**Proteins pelleted from the cell-free culture supernatant of Apilactobacillus kunkeei strain A1401**

Apilactobacillus kunkeei, a honeybee symbiont, releases membrane vesicles and protein particles into its surroundings. Culture supernatant of strain A1401 grown in fructose-supplemented MRS medium was cleared of cells by centrifugation and 0.45 µm filtration, and everything pelleting at 150,000 x g was collected. This crude pellet contains both membrane vesicles and non-vesicular protein particles.

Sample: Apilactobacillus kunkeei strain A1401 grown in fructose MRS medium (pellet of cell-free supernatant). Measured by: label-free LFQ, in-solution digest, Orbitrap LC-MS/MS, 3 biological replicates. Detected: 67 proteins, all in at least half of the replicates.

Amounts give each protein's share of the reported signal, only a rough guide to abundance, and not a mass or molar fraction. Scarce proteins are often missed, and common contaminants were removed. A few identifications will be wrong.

| id | protein name | abundance (%) | detected in |
| --- | --- | --- | --- |
| A1401_04720 | Glucosyltransferase-SI | 21 | 3/3 |
| A1401_12500 | hypothetical protein | 19 | 3/3 |
| A1401_12750 | hypothetical protein | 12 | 3/3 |
| A1401_02410 | hypothetical protein | 11 | 3/3 |
| A1401_00090 | hypothetical protein | 5.1 | 3/3 |
| A1401_01930 | hypothetical protein | 3.8 | 3/3 |
| A1401_13200 | Dipeptide-binding protein DppE | 2.2 | 3/3 |
| A1401_02300 | hypothetical protein | 2.1 | 3/3 |
| A1401_14010 | hypothetical protein | 1.7 | 3/3 |
| A1401_06070 | Pseudomonalisin | 1.6 | 3/3 |
| A1401_00970 | hypothetical protein | 1.5 | 3/3 |
| A1401_13290 | hypothetical protein | 1.4 | 3/3 |
| A1401_13440 | hypothetical protein | 1.4 | 3/3 |
| A1401_01600 | hypothetical protein | 1.1 | 3/3 |
| A1401_08740 | hypothetical protein | 1 | 3/3 |
| A1401_00910 | hypothetical protein | 0.92 | 3/3 |
| A1401_10590 | 50S ribosomal protein L16 | 0.89 | 3/3 |
| A1401_02190 | hypothetical protein | 0.87 | 3/3 |
| A1401_14860 | hypothetical protein | 0.73 | 3/3 |
| A1401_10700 | 30S ribosomal protein S12 | 0.72 | 3/3 |
| A1401_03470 | Polyisoprenyl-teichoic acid--peptidoglycan teichoic acid transferase TagU | 0.71 | 3/3 |
| A1401_14530 | hypothetical protein | 0.58 | 3/3 |
| A1401_03650 | 50S ribosomal protein L10 | 0.58 | 3/3 |
| A1401_13790 | hypothetical protein | 0.45 | 3/3 |
| A1401_04310 | hypothetical protein | 0.43 | 3/3 |
| A1401_10660 | 50S ribosomal protein L3 | 0.37 | 3/3 |
| A1401_10620 | 30S ribosomal protein S19 | 0.37 | 3/3 |
| A1401_00380 | hypothetical protein | 0.37 | 2/3 |
| A1401_10420 | 30S ribosomal protein S13 | 0.35 | 3/3 |
| A1401_04100 | Glyceraldehyde-3-phosphate dehydrogenase 1 | 0.35 | 3/3 |
| A1401_04930 | ATP synthase subunit beta | 0.33 | 3/3 |
| A1401_13680 | hypothetical protein | 0.32 | 3/3 |
| A1401_10600 | 30S ribosomal protein S3 | 0.23 | 3/3 |
| A1401_02180 | hypothetical protein | 0.22 | 3/3 |
| A1401_10540 | 50S ribosomal protein L5 | 0.22 | 3/3 |
| A1401_13210 | Dipeptide-binding protein DppE | 0.2 | 3/3 |
| A1401_13460 | hypothetical protein | 0.2 | 3/3 |
| A1401_10690 | 30S ribosomal protein S7 | 0.19 | 3/3 |
| A1401_03660 | 50S ribosomal protein L7/L12 | 0.18 | 2/3 |
| A1401_03630 | 50S ribosomal protein L11 | 0.18 | 2/3 |
| A1401_12570 | hypothetical protein | 0.17 | 3/3 |
| A1401_13280 | hypothetical protein | 0.16 | 3/3 |
| A1401_02420 | hypothetical protein | 0.14 | 3/3 |
| A1401_08870 | Elongation factor Tu | 0.14 | 3/3 |
| A1401_05150 | 30S ribosomal protein S4 | 0.13 | 3/3 |
| A1401_14540 | hypothetical protein | 0.13 | 3/3 |
| A1401_00740 | hypothetical protein | 0.11 | 3/3 |
| A1401_04510 | hypothetical protein | 0.11 | 3/3 |
| A1401_10650 | 50S ribosomal protein L4 | 0.079 | 3/3 |
| A1401_07080 | 50S ribosomal protein L19 | 0.075 | 3/3 |
| A1401_14490 | putative zinc-type alcohol dehydrogenase-like protein YdjJ | 0.074 | 2/3 |
| A1401_04560 | hypothetical protein | 0.074 | 3/3 |
| A1401_10670 | 30S ribosomal protein S10 | 0.071 | 3/3 |
| A1401_10330 | 30S ribosomal protein S9 | 0.065 | 3/3 |
| A1401_03070 | ATP-dependent RNA helicase CshA | 0.062 | 2/3 |
| A1401_02210 | hypothetical protein | 0.05 | 2/3 |
| A1401_10720 | DNA-directed RNA polymerase subunit beta | 0.041 | 3/3 |
| A1401_01200 | 2,3-bisphosphoglycerate-dependentphosphoglycerate mutase | 0.038 | 3/3 |
| A1401_10630 | 50S ribosomal protein L2 | 0.025 | 3/3 |
| A1401_10390 | 50S ribosomal protein L17 | 0.019 | 2/3 |
| A1401_09360 | Penicillin-binding protein 2B | 0.013 | 2/3 |
| A1401_10610 | 50S ribosomal protein L22 | 0.013 | 2/3 |
| A1401_10730 | DNA-directed RNA polymerase subunit beta | 0.012 | 3/3 |
| A1401_10560 | 50S ribosomal protein L14 | 0.011 | 2/3 |
| A1401_09810 | Lipoteichoic acid synthase 1 | 0.007 | 3/3 |
| A1401_14180 | Membrane-bound lytic murein transglycosylase F | 0.0033 | 2/3 |
| A1401_14080 | putative amino-acid ABC transporter-binding protein | 0.0027 | 2/3 |

A glucosyltransferase tops the list, and the 158 kDa protein A1401_12750, annotated only as hypothetical, is a GH70 glycosyltransferase thought to make glucans such as dextran. Most other prominent entries are uncharacterized proteins, with a secreted peptidase (pseudomonalisin) and a dipeptide-binding lipoprotein among them. Ribosomal proteins, EF-Tu and GAPDH are present at lower levels and may partly come from a small fraction of lysed cells.